Title: Indole

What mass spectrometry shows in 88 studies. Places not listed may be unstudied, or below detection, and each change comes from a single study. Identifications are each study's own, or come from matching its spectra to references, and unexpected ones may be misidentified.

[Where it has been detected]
* blood plasma (Homo sapiens) — 14 studies
* feces (Mus musculus) — 6 studies
* infected red blood cells (Plasmodium falciparum with Homo sapiens) — 6 studies
* blood serum (Homo sapiens) — 4 studies
* feces (Homo sapiens) — 3 studies
* kidney (Mus musculus) — 3 studies
* blood plasma (Mus musculus) — 3 studies
* blood plasma (Rattus norvegicus) — 3 studies
* urine (Homo sapiens) — 2 studies
* platelets (Homo sapiens) — 2 studies
* red blood cells (Homo sapiens) — 2 studies
* saliva (Homo sapiens) — 2 studies
* liver (Mus musculus) — 2 studies
* brain (Mus musculus) — 2 studies
* spleen (Mus musculus) — 2 studies
* blood serum (Mus musculus) — 2 studies
* bone marrow-derived macrophages (Mus musculus) — 2 studies
* liver (Rattus norvegicus) — 2 studies
* cultured cells (Saccharomyces cerevisiae) — 2 studies
* milk (Capra hircus) — 1 study
* fruit (Eriobotrya japonica) — 1 study
* prostate (Homo sapiens) — 1 study
* OVCAR-8 cells (Homo sapiens) — 1 study
* NCI/ADR-RES cells (Homo sapiens) — 1 study
* HOG cells (Homo sapiens) — 1 study
* left ventricle (Homo sapiens) — 1 study
* amniotic fluid (Homo sapiens) — 1 study
* cerebrospinal fluid (Homo sapiens) — 1 study
* MDA-MB-453 cells (Homo sapiens) — 1 study
* BT-549 cells (Homo sapiens) — 1 study
* A549 cells (Homo sapiens) — 1 study
* MIA PaCa-2 cells (Homo sapiens) — 1 study
* A-498 cells (Homo sapiens) — 1 study
* UMRC-2 cells (Homo sapiens) — 1 study
* UMRC-6 cells (Homo sapiens) — 1 study
* liver (Macaca fascicularis) — 1 study
* hepatic portal vein serum (Macaca fascicularis) — 1 study
* peritoneal macrophages (Mus musculus) — 1 study
* red blood cells (Mus musculus) — 1 study
* heart (Mus musculus) — 1 study
* duodenum (Mus musculus) — 1 study
* colon (Mus musculus) — 1 study
* cecum (Mus musculus with Escherichia coli) — 1 study
* hematopoietic stem and progenitor cells (Mus musculus) — 1 study
* lung (Mus musculus) — 1 study
* CD8+ T cells (Mus musculus) — 1 study
* hippocampus (Mus musculus) — 1 study
* peripheral blood mononuclear cells (Mus musculus) — 1 study
* spleen macrophages (Mus musculus) — 1 study
* liver macrophages (Mus musculus) — 1 study
* cecal contents (Mus musculus) — 1 study
* bone marrow-derived macrophages (Mus musculus with Escherichia coli) — 1 study
* leaf (Oryza sativa) — 1 study
* cultured cells (Plasmodium falciparum) — 1 study
* infected red blood cells (Plasmodium falciparum) — 1 study
* lung (Rattus norvegicus) — 1 study
* adult female worms (Schistosoma mansoni) — 1 study
* feces (microbial community with Homo sapiens) — 1 study
* lake water column (microbial community) — 1 study

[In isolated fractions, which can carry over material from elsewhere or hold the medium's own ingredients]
* HT-29 cells, culture medium (Homo sapiens) — 1 study
* Caco-2 cells, culture medium (Homo sapiens) — 1 study
* cardiac fibroblasts, culture medium (Homo sapiens) — 1 study
* BT-549 cells, culture medium (Homo sapiens) — 1 study
* culture medium (Homo sapiens) — 1 study
* SUM159PT cells, culture medium (Homo sapiens) — 1 study
* culture medium (Mus musculus) — 1 study
* HEC-1-A cells, culture medium (Streptococcus pyogenes with Homo sapiens) — 1 study
* reactor water, culture medium (microbial community) — 1 study

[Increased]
* DCBI injury and hemorrhagic shock vs sham, 120 min after end of shock, in plasma of male Yorkshire swine: 7.5-fold (n=5)
* 10 µM AT-0174 vs DMSO vehicle, in human BT549 breast cancer cells grown in suspension (poly-HEMA-coated plates): 1.7-fold (n=3)
* 2 h methionine removal vs 0 h (methionine-supplemented), in met6 knockout Saccharomyces cerevisiae CEN.PK cells: 2.4-fold (n=3)
* 4 h methionine removal vs 0 h (methionine-supplemented), in met6 knockout Saccharomyces cerevisiae CEN.PK cells: 7-fold (n=3)
* 15 h methionine removal vs 0 h (methionine-supplemented), in met6 knockout Saccharomyces cerevisiae CEN.PK cells: 8.3-fold (n=3)
* 4 h after SAM withdrawal vs 0 h, in SAM1 SAM2 double-knockout Saccharomyces cerevisiae cells (CEN.PK): 1.9-fold (n=3)
* 6 h after SAM withdrawal vs 0 h, in SAM1 SAM2 double-knockout Saccharomyces cerevisiae cells (CEN.PK): 2.4-fold (n=3)
* 15 h after SAM withdrawal vs 0 h, in SAM1 SAM2 double-knockout Saccharomyces cerevisiae cells (CEN.PK): 1.6-fold (n=3)
* conventional microbiota vs germ-free, in feces of adult male Swiss Webster mice: quantified only in conventional (n=3)
* conventionally raised vs germ-free, in feces of adult male C57BL/6J mice: 2-fold (n=9)
* ZY19489 (10x IC50, 2.5 h) vs no drug, in MACS-purified trophozoite-stage Plasmodium falciparum 3D7 infected red blood cells: 1.7-fold (n=3)
* iron dextran infusion vs saline infusion, without irradiation, in liver of adult mice: 2-fold (n=4)
* hyperoxia (>95% O2) vs room air, saline-treated, in lungs of adult female C57BL/6 mice: 1.9-fold (n=3)
* 7 Gy irradiation vs not irradiated, after saline infusion, in red blood cells of mice: 2.2-fold (n=4)
* 9 Gy irradiation vs not irradiated, after saline infusion, in red blood cells of mice: 2-fold (n=4)
* 7 Gy irradiation vs not irradiated, both saline-infused, in spleen of mice: 1.7-fold (n=4)
* 9 Gy irradiation vs not irradiated, both saline-infused, in spleen of mice: 2.1-fold (n=4)
* 10 Gy irradiation vs not irradiated, both saline-infused, in spleen of mice: 2.1-fold (n=4)
* 11 Gy irradiation vs not irradiated, both saline-infused, in spleen of mice: 1.8-fold (n=4); this study has 3 more such comparisons

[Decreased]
* ketogenic diet vs standard diet, in blood plasma of AOM/DSS colorectal cancer model mice with a humanized gut microbiome: 2.2-fold (n=7)
* medium after 48 h of activated T cell culture vs blank medium at 48 h, in culture medium conditioned by activated mouse OT-I CD8+ T cells vs cell culture medium without cells, incubated for 48 h: 2.8-fold (n=3)
* high-cellulose purified diet vs low-fiber purified diet, both with anti-PD-1, in feces of female C57BL/6J mice bearing subcutaneous tumors: 2.1-fold (n=6)
* high-cellulose purified diet with 1.9% inulin vs low-fiber purified diet, both with anti-PD-1, in feces of female C57BL/6J mice bearing subcutaneous tumors: 2.1-fold (n=6)
* high-cellulose purified diet with 8% inulin vs low-fiber purified diet, both with anti-PD-1, in feces of female C57BL/6J mice bearing subcutaneous tumors: 3.3-fold (n=6)
* SLC1A1 knockout vs non-targeting control guide, in human UMRC-6 clear cell renal carcinoma cells expressing CRISPR guides: 1.6-fold (n=3)